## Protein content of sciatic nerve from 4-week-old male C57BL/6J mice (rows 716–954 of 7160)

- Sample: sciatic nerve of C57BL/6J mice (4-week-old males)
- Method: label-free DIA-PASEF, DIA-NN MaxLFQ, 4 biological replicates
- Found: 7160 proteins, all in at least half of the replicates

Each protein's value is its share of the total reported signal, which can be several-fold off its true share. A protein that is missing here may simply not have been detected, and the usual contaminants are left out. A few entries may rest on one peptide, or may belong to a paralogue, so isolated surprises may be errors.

| rank | gene | protein | share (%) | found in |
| --- | --- | --- | --- | --- |
| 716 | Cd36 | Platelet glycoprotein 4 | 0.024 | 4/4 |
| 717 | Tbcb | Tubulin-folding cofactor B | 0.024 | 4/4 |
| 718 | Hspa4l | Heat shock 70 kDa protein 4L | 0.024 | 4/4 |
| 719 | Psma1 | Proteasome subunit alpha type-1 | 0.024 | 4/4 |
| 720 | Sugt1 | Protein SGT1 homolog | 0.024 | 4/4 |
| 721 | Hdgf | Hepatoma-derived growth factor | 0.024 | 4/4 |
| 722 | Fbxo2 | F-box only protein 2 | 0.024 | 4/4 |
| 723 | Plg | Plasminogen | 0.024 | 4/4 |
| 724 | Snx2 | Sorting nexin-2 | 0.024 | 4/4 |
| 725 | Abat | 4-aminobutyrate aminotransferase, mitochondrial | 0.024 | 4/4 |
| 726 | Psmb4 | Proteasome subunit beta type-4 | 0.024 | 4/4 |
| 727 | Klc1 | Kinesin light chain 1 | 0.024 | 4/4 |
| 728 | Mapre3 | Microtubule-associated protein RP/EB family member 3 | 0.024 | 4/4 |
| 729 | Nenf | Neudesin | 0.023 | 4/4 |
| 730 | Ddost | Dolichyl-diphosphooligosaccharide--protein glycosyltransferase 48 kDa subunit | 0.023 | 4/4 |
| 731 | Cct5 | T-complex protein 1 subunit epsilon | 0.023 | 4/4 |
| 732 | Fh | Fumarate hydratase, mitochondrial | 0.023 | 4/4 |
| 733 | Rap2a/Rap2b/Rap2c | Ras-related protein Rap-2a | 0.023 | 4/4 |
| 734 | Camk2d | Calcium/calmodulin-dependent protein kinase type II subunit delta | 0.023 | 4/4 |
| 735 | Pafah1b2 | Platelet-activating factor acetylhydrolase IB subunit alpha2 | 0.023 | 4/4 |
| 736 | Phf24 | PHD finger protein 24 | 0.023 | 4/4 |
| 737 | Dars1 | Aspartate--tRNA ligase, cytoplasmic | 0.023 | 4/4 |
| 738 | Tagln3 | Transgelin-3 | 0.023 | 4/4 |
| 739 | Ndufs3 | NADH dehydrogenase [ubiquinone] iron-sulfur protein 3, mitochondrial | 0.023 | 4/4 |
| 740 | Pabpc1 | Polyadenylate-binding protein 1 | 0.023 | 4/4 |
| 741 | Ap2a2 | AP-2 complex subunit alpha-2 | 0.023 | 4/4 |
| 742 | Ephx1 | Epoxide hydrolase 1 | 0.023 | 4/4 |
| 743 | Sec22b | Vesicle-trafficking protein SEC22b | 0.023 | 4/4 |
| 744 | Dnpep | Aspartyl aminopeptidase | 0.023 | 4/4 |
| 745 | Eml1 | Echinoderm microtubule-associated protein-like 1 | 0.023 | 4/4 |
| 746 | Ctsz | Cathepsin Z | 0.023 | 4/4 |
| 747 | Pacsin2 | Protein kinase C and casein kinase substrate in neurons protein 2 | 0.023 | 4/4 |
| 748 | Mthfd1 | C-1-tetrahydrofolate synthase, cytoplasmic | 0.023 | 4/4 |
| 749 | Gatm | Glycine amidinotransferase, mitochondrial | 0.023 | 4/4 |
| 750 | Psma6 | Proteasome subunit alpha type-6 | 0.023 | 4/4 |
| 751 | Rad23b | UV excision repair protein RAD23 homolog B | 0.023 | 4/4 |
| 752 | Synm | Synemin | 0.023 | 4/4 |
| 753 | Pc | Pyruvate carboxylase, mitochondrial | 0.023 | 4/4 |
| 754 | Add2 | Beta-adducin | 0.023 | 4/4 |
| 755 | Ostf1 | Osteoclast-stimulating factor 1 | 0.023 | 4/4 |
| 756 | Oat | Ornithine aminotransferase, mitochondrial | 0.023 | 4/4 |
| 757 | Pcyt2 | Ethanolamine-phosphate cytidylyltransferase | 0.023 | 4/4 |
| 758 | Maoa | Amine oxidase [flavin-containing] A | 0.023 | 4/4 |
| 759 | Srm | Spermidine synthase | 0.023 | 4/4 |
| 760 | Cand1 | Cullin-associated NEDD8-dissociated protein 1 | 0.023 | 4/4 |
| 761 | Slc3a2 | Amino acid transporter heavy chain SLC3A2 | 0.023 | 4/4 |
| 762 | Rps12 | Small ribosomal subunit protein eS12 | 0.023 | 4/4 |
| 763 | Mapre1 | Microtubule-associated protein RP/EB family member 1 | 0.023 | 4/4 |
| 764 | Lrrc59 | Leucine-rich repeat-containing protein 59 | 0.023 | 4/4 |
| 765 | Rpl28 | Large ribosomal subunit protein eL28 | 0.023 | 4/4 |
| 766 | Pfkm | ATP-dependent 6-phosphofructokinase, muscle type | 0.023 | 4/4 |
| 767 | Cd47 | Leukocyte surface antigen CD47 | 0.023 | 4/4 |
| 768 | Glrx3 | Glutaredoxin-3 | 0.023 | 4/4 |
| 769 | Aldh9a1 | 4-trimethylaminobutyraldehyde dehydrogenase | 0.022 | 4/4 |
| 770 | Adk | Adenosine kinase | 0.022 | 4/4 |
| 771 | Psma2 | Proteasome subunit alpha type-2 | 0.022 | 4/4 |
| 772 | G6pdx | Glucose-6-phosphate 1-dehydrogenase X | 0.022 | 4/4 |
| 773 | Sfpq | Splicing factor, proline- and glutamine-rich | 0.022 | 4/4 |
| 774 | Dusp15 | Dual specificity protein phosphatase 15 | 0.022 | 4/4 |
| 775 | Atp6v1h | V-type proton ATPase subunit H | 0.022 | 4/4 |
| 776 | Bcap31 | B-cell receptor-associated protein 31 | 0.022 | 4/4 |
| 777 | Fabp3 | Fatty acid-binding protein, heart | 0.022 | 4/4 |
| 778 | Rps7 | Small ribosomal subunit protein eS7 | 0.022 | 4/4 |
| 779 | Snx1/Snx2 | Sorting nexin-1 | 0.022 | 4/4 |
| 780 | Gjc3 | Gap junction gamma-3 protein | 0.022 | 4/4 |
| 781 | Scrn1 | Secernin-1 | 0.022 | 4/4 |
| 782 | Cox5a | Cytochrome c oxidase subunit 5A, mitochondrial | 0.022 | 4/4 |
| 783 | Nap1l4 | Nucleosome assembly protein 1-like 4 | 0.022 | 4/4 |
| 784 | Aco1 | Cytoplasmic aconitate hydratase | 0.022 | 4/4 |
| 785 | Fntb | Protein farnesyltransferase subunit beta | 0.022 | 4/4 |
| 786 | Sh3gl1/Sh3gl2 | Endophilin-A2 | 0.022 | 4/4 |
| 787 | Calb1/Calb2 | Calbindin | 0.022 | 4/4 |
| 788 | Tns2/Tns3 | Tensin-2 | 0.022 | 4/4 |
| 789 | F2 | Prothrombin | 0.022 | 4/4 |
| 790 | Islr | Immunoglobulin superfamily containing leucine-rich repeat protein | 0.022 | 4/4 |
| 791 | Rpl35a | Large ribosomal subunit protein eL33 | 0.022 | 4/4 |
| 792 | Atp5mg | ATP synthase F(0) complex subunit g, mitochondrial | 0.022 | 4/4 |
| 793 | Col12a1 | Collagen alpha-1(XII) chain | 0.022 | 4/4 |
| 794 | Dlst | Dihydrolipoyllysine-residue succinyltransferase component of 2-oxoglutarate dehydrogenase complex, mitochondrial | 0.022 | 4/4 |
| 795 | Mcpt4 | Mast cell protease 4 | 0.022 | 4/4 |
| 796 | Hspa1a/Hspa1b | Heat shock 70 kDa protein 1A | 0.021 | 4/4 |
| 797 | Rida | 2-iminobutanoate/2-iminopropanoate deaminase | 0.021 | 4/4 |
| 798 | Mlec | Malectin | 0.021 | 4/4 |
| 799 | Rps5 | Small ribosomal subunit protein uS7 | 0.021 | 4/4 |
| 800 | Pdia4 | Protein disulfide-isomerase A4 | 0.021 | 4/4 |
| 801 | Adam10 | Disintegrin and metalloproteinase domain-containing protein 10 | 0.021 | 4/4 |
| 802 | Sgcd | Delta-sarcoglycan | 0.021 | 4/4 |
| 803 | Capn1 | Calpain-1 catalytic subunit | 0.021 | 4/4 |
| 804 | Cct7 | T-complex protein 1 subunit eta | 0.021 | 4/4 |
| 805 | Myh8 | Myosin-8 | 0.021 | 4/4 |
| 806 | Sucla2 | Succinate--CoA ligase [ADP-forming] subunit beta, mitochondrial | 0.021 | 4/4 |
| 807 | Mup2 | Major urinary protein 2 | 0.021 | 4/4 |
| 808 | Aldoc | Fructose-bisphosphate aldolase C | 0.021 | 4/4 |
| 809 | Slc16a7 | Monocarboxylate transporter 2 | 0.021 | 3/4 |
| 810 | Gmps | GMP synthase [glutamine-hydrolyzing] | 0.021 | 4/4 |
| 811 | Ube2l3 | Ubiquitin-conjugating enzyme E2 L3 | 0.021 | 4/4 |
| 812 | Spart | Spartin | 0.021 | 4/4 |
| 813 | Tnnc2 | Troponin C, skeletal muscle | 0.021 | 4/4 |
| 814 | Cdc37 | Hsp90 co-chaperone Cdc37 | 0.021 | 4/4 |
| 815 | Pacsin1 | Protein kinase C and casein kinase substrate in neurons protein 1 | 0.021 | 4/4 |
| 816 | Psmc1 | 26S proteasome regulatory subunit 4 | 0.021 | 4/4 |
| 817 | Skp1 | S-phase kinase-associated protein 1 | 0.021 | 4/4 |
| 818 | Slc25a12 | Electrogenic aspartate/glutamate antiporter SLC25A12, mitochondrial | 0.021 | 4/4 |
| 819 | Sec61b | Protein transport protein Sec61 subunit beta | 0.021 | 4/4 |
| 820 | NARS1 |  | 0.021 | 4/4 |
| 821 | Rpl11 | Large ribosomal subunit protein uL5 | 0.021 | 4/4 |
| 822 | Fkbp3 | Peptidyl-prolyl cis-trans isomerase FKBP3 | 0.021 | 4/4 |
| 823 | Hnrnpf/Hnrnph1/Hnrnph2 | Heterogeneous nuclear ribonucleoprotein F | 0.021 | 4/4 |
| 824 | Wbp2 | WW domain-binding protein 2 | 0.021 | 4/4 |
| 825 | Psma3 | Proteasome subunit alpha type-3 | 0.021 | 4/4 |
| 826 | Auh | Methylglutaconyl-CoA hydratase, mitochondrial | 0.021 | 4/4 |
| 827 | Hprt1 | Hypoxanthine-guanine phosphoribosyltransferase | 0.021 | 4/4 |
| 828 | Aars1 | Alanine--tRNA ligase, cytoplasmic | 0.021 | 4/4 |
| 829 | Ahcyl1/Ahcyl2 | S-adenosylhomocysteine hydrolase-like protein 1 | 0.021 | 4/4 |
| 830 | Acadl | Long-chain specific acyl-CoA dehydrogenase, mitochondrial | 0.021 | 4/4 |
| 831 | Chchd3 | MICOS complex subunit Mic19 | 0.021 | 4/4 |
| 832 | Napa | Alpha-soluble NSF attachment protein | 0.021 | 4/4 |
| 833 | Eif5 | Eukaryotic translation initiation factor 5 | 0.021 | 4/4 |
| 834 | Vps26a | Vacuolar protein sorting-associated protein 26A | 0.02 | 4/4 |
| 835 | Sdhb | Succinate dehydrogenase [ubiquinone] iron-sulfur subunit, mitochondrial | 0.02 | 4/4 |
| 836 | Sgcb | Beta-sarcoglycan | 0.02 | 4/4 |
| 837 | Cfb | Complement factor B | 0.02 | 4/4 |
| 838 | Rpl24 | Large ribosomal subunit protein eL24 | 0.02 | 4/4 |
| 839 | Tubb6 | Tubulin beta-6 chain | 0.02 | 4/4 |
| 840 | Dhrs1 | Dehydrogenase/reductase SDR family member 1 | 0.02 | 4/4 |
| 841 | Rab35 | Ras-related protein Rab-35 | 0.02 | 4/4 |
| 842 | Rab14 | Ras-related protein Rab-14 | 0.02 | 4/4 |
| 843 | Ank2/Ank3 | Ankyrin-2 | 0.02 | 4/4 |
| 844 | Cavin2 | Caveolae-associated protein 2 | 0.02 | 4/4 |
| 845 | Srsf2 | Serine/arginine-rich splicing factor 2 | 0.02 | 4/4 |
| 846 | Arpc3 | Actin-related protein 2/3 complex subunit 3 | 0.02 | 4/4 |
| 847 | Aldh1a2/Aldh2 | Retinal dehydrogenase 2 | 0.02 | 4/4 |
| 848 | Sncb | Beta-synuclein | 0.02 | 4/4 |
| 849 | Osbpl1a | Oxysterol-binding protein-related protein 1 | 0.02 | 4/4 |
| 850 | Snrpd3 | Small nuclear ribonucleoprotein Sm D3 | 0.02 | 4/4 |
| 851 | Rab8b | Ras-related protein Rab-8B | 0.02 | 4/4 |
| 852 | Slc44a1 | Choline transporter-like protein 1 | 0.02 | 4/4 |
| 853 | Ncam1 | Neural cell adhesion molecule 1 | 0.02 | 4/4 |
| 854 | Capza2 | F-actin-capping protein subunit alpha-2 | 0.02 | 4/4 |
| 855 | Sec31a | Protein transport protein Sec31A | 0.02 | 4/4 |
| 856 | Ak1 | Adenylate kinase isoenzyme 1 | 0.02 | 4/4 |
| 857 | Cspg4 | Chondroitin sulfate proteoglycan 4 | 0.02 | 4/4 |
| 858 | Syncrip | Heterogeneous nuclear ribonucleoprotein Q | 0.02 | 4/4 |
| 859 | Tgm2 | Protein-glutamine gamma-glutamyltransferase 2 | 0.02 | 4/4 |
| 860 | Hnrnpm | Heterogeneous nuclear ribonucleoprotein M | 0.02 | 4/4 |
| 861 | Txnl1 | Thioredoxin-like protein 1 | 0.02 | 4/4 |
| 862 | P4ha1 | Prolyl 4-hydroxylase subunit alpha-1 | 0.02 | 4/4 |
| 863 | Lamp2 | Lysosome-associated membrane glycoprotein 2 | 0.02 | 4/4 |
| 864 | Bpnt1 | 3'(2'),5'-bisphosphate nucleotidase 1 | 0.02 | 4/4 |
| 865 | Cav2 | Caveolin-2 | 0.02 | 4/4 |
| 866 | Rhog | Rho-related GTP-binding protein RhoG | 0.02 | 4/4 |
| 867 | Pcolce | Procollagen C-endopeptidase enhancer 1 | 0.02 | 4/4 |
| 868 | Rdh11 | Retinol dehydrogenase 11 | 0.02 | 4/4 |
| 869 | Txndc17 | Thioredoxin domain-containing protein 17 | 0.02 | 4/4 |
| 870 | Col4a1 | Collagen alpha-1(IV) chain | 0.02 | 4/4 |
| 871 | Acaa1a | 3-ketoacyl-CoA thiolase A, peroxisomal | 0.02 | 4/4 |
| 872 | Atp5me | ATP synthase F(0) complex subunit e, mitochondrial | 0.02 | 4/4 |
| 873 | Ndufb11 | NADH dehydrogenase [ubiquinone] 1 beta subcomplex subunit 11, mitochondrial | 0.02 | 4/4 |
| 874 | Eif2s1 | Eukaryotic translation initiation factor 2 subunit 1 | 0.02 | 4/4 |
| 875 | Rpl21 | Large ribosomal subunit protein eL21 | 0.02 | 4/4 |
| 876 | Rps11 | Small ribosomal subunit protein uS17 | 0.02 | 4/4 |
| 877 | Etfdh | Electron transfer flavoprotein-ubiquinone oxidoreductase, mitochondrial | 0.02 | 4/4 |
| 878 | Snap23/Snap25 | Synaptosomal-associated protein 23 | 0.02 | 4/4 |
| 879 | Vdac3 | Non-selective voltage-gated ion channel VDAC3 | 0.02 | 4/4 |
| 880 | Nipsnap2 | Protein NipSnap homolog 2 | 0.02 | 4/4 |
| 881 | Ddx39a/Ddx39b | ATP-dependent RNA helicase DDX39A | 0.02 | 4/4 |
| 882 | Pgam2 | Phosphoglycerate mutase 2 | 0.02 | 4/4 |
| 883 | Degs1 | Sphingolipid delta(4)-desaturase DES1 | 0.02 | 4/4 |
| 884 | Ap2a1/Ap2a2 | AP-2 complex subunit alpha-1 | 0.02 | 4/4 |
| 885 | Fetub | Fetuin-B | 0.02 | 4/4 |
| 886 | Fermt2 | Fermitin family homolog 2 | 0.02 | 4/4 |
| 887 | Ndufa8 | NADH dehydrogenase [ubiquinone] 1 alpha subcomplex subunit 8 | 0.019 | 4/4 |
| 888 | Arpc1b | Actin-related protein 2/3 complex subunit 1B | 0.019 | 4/4 |
| 889 | Ndufv1 | NADH dehydrogenase [ubiquinone] flavoprotein 1, mitochondrial | 0.019 | 4/4 |
| 890 | Apoh | Beta-2-glycoprotein 1 | 0.019 | 4/4 |
| 891 | Ppm1a | Protein phosphatase 1A | 0.019 | 4/4 |
| 892 | Myh14 | Myosin-14 | 0.019 | 4/4 |
| 893 | Cisd1 | CDGSH iron-sulfur domain-containing protein 1 | 0.019 | 4/4 |
| 894 | Gpd1l | Glycerol-3-phosphate dehydrogenase 1-like protein | 0.019 | 4/4 |
| 895 | Shmt2 | Serine hydroxymethyltransferase, mitochondrial | 0.019 | 4/4 |
| 896 | Mtap | S-methyl-5'-thioadenosine phosphorylase | 0.019 | 4/4 |
| 897 | Mcam | Cell surface glycoprotein MUC18 | 0.019 | 4/4 |
| 898 | Ssr1 | Translocon-associated protein subunit alpha | 0.019 | 4/4 |
| 899 | Tmed10 | Transmembrane emp24 domain-containing protein 10 | 0.019 | 4/4 |
| 900 | Dhcr7 | 7-dehydrocholesterol reductase | 0.019 | 4/4 |
| 901 | Uqcrq | Cytochrome b-c1 complex subunit 8 | 0.019 | 4/4 |
| 902 | Ctnna1 | Catenin alpha-1 | 0.019 | 4/4 |
| 903 | Selenbp1/Selenbp2 | Methanethiol oxidase | 0.019 | 4/4 |
| 904 | Ppp3r1 | Calcineurin subunit B type 1 | 0.019 | 4/4 |
| 905 | S100a4 | Protein S100-A4 | 0.019 | 4/4 |
| 906 | Gpm6b | Neuronal membrane glycoprotein M6-b | 0.019 | 4/4 |
| 907 | Rpl3 | Large ribosomal subunit protein uL3 | 0.019 | 4/4 |
| 908 | Itga7 | Integrin alpha-7 | 0.019 | 4/4 |
| 909 | Snx6 | Sorting nexin-6 | 0.019 | 4/4 |
| 910 | Ptpa | Serine/threonine-protein phosphatase 2A activator | 0.019 | 4/4 |
| 911 | Rab21 | Ras-related protein Rab-21 | 0.019 | 4/4 |
| 912 | Atic | Bifunctional purine biosynthesis protein ATIC | 0.019 | 4/4 |
| 913 | Srsf3 | Serine/arginine-rich splicing factor 3 | 0.019 | 4/4 |
| 914 | Col2a1 | Collagen alpha-1(II) chain | 0.019 | 4/4 |
| 915 | Rps19 | Small ribosomal subunit protein eS19 | 0.019 | 4/4 |
| 916 | Nudc | Nuclear migration protein nudC | 0.019 | 4/4 |
| 917 | Amph/Bin1/Bin2 | Amphiphysin | 0.019 | 4/4 |
| 918 | Igkc | Immunoglobulin kappa constant | 0.019 | 4/4 |
| 919 | Dctn1 | Dynactin subunit 1 | 0.018 | 4/4 |
| 920 | Ppp1r7 | Protein phosphatase 1 regulatory subunit 7 | 0.018 | 4/4 |
| 921 | Rhob | Rho-related GTP-binding protein RhoB | 0.018 | 4/4 |
| 922 | Hrg | Histidine-rich glycoprotein | 0.018 | 4/4 |
| 923 | Napg | Gamma-soluble NSF attachment protein | 0.018 | 4/4 |
| 924 | Cpne3 | Copine-3 | 0.018 | 4/4 |
| 925 | Cd81 | CD81 antigen | 0.018 | 4/4 |
| 926 | Mtdh | Protein LYRIC | 0.018 | 4/4 |
| 927 | Ndufs1 | NADH-ubiquinone oxidoreductase 75 kDa subunit, mitochondrial | 0.018 | 4/4 |
| 928 | Alad | Delta-aminolevulinic acid dehydratase | 0.018 | 4/4 |
| 929 | Rab6b | Ras-related protein Rab-6B | 0.018 | 4/4 |
| 930 | Bcat1 | Branched-chain-amino-acid aminotransferase, cytosolic | 0.018 | 4/4 |
| 931 | Crkl | Crk-like protein | 0.018 | 4/4 |
| 932 | Mtarc2 | Mitochondrial amidoxime reducing component 2 | 0.018 | 4/4 |
| 933 | Tpm2 | Tropomyosin beta chain | 0.018 | 4/4 |
| 934 | Sorbs3 | Vinexin | 0.018 | 4/4 |
| 935 | Comp/Thbs4 | Cartilage oligomeric matrix protein | 0.018 | 4/4 |
| 936 | Esyt1 | Extended synaptotagmin-1 | 0.018 | 4/4 |
| 937 | Pdlim5 | PDZ and LIM domain protein 5 | 0.018 | 4/4 |
| 938 | Plekhb1 | Pleckstrin homology domain-containing family B member 1 | 0.018 | 4/4 |
| 939 | Serhl | Serine hydrolase-like protein | 0.018 | 4/4 |
| 940 | Pura | Transcriptional activator protein Pur-alpha | 0.018 | 4/4 |
| 941 | Copa | Coatomer subunit alpha | 0.018 | 4/4 |
| 942 | Cmtm5 | CKLF-like MARVEL transmembrane domain-containing protein 5 | 0.018 | 4/4 |
| 943 | Cd34 | Hematopoietic progenitor cell antigen CD34 | 0.018 | 4/4 |
| 944 | F11r | Junctional adhesion molecule A | 0.018 | 4/4 |
| 945 | Coro1b | Coronin-1B | 0.018 | 4/4 |
| 946 | Ube2d3 | Ubiquitin-conjugating enzyme E2 D3 | 0.018 | 4/4 |
| 947 | Cox5b | Cytochrome c oxidase subunit 5B, mitochondrial | 0.018 | 4/4 |
| 948 | Hdlbp | Vigilin | 0.018 | 4/4 |
| 949 | Cyc1 | Cytochrome c1, heme protein, mitochondrial | 0.018 | 4/4 |
| 950 | Flot1 | Flotillin-1 | 0.018 | 4/4 |
| 951 | Slc25a10 | Mitochondrial dicarboxylate carrier | 0.018 | 4/4 |
| 952 | Dctn3 | Dynactin subunit 3 | 0.018 | 4/4 |
| 953 | Ivd | Isovaleryl-CoA dehydrogenase, mitochondrial | 0.018 | 4/4 |
| 954 | Camk2b/Camk2d/Camk2g | Calcium/calmodulin-dependent protein kinase type II subunit beta | 0.018 | 4/4 |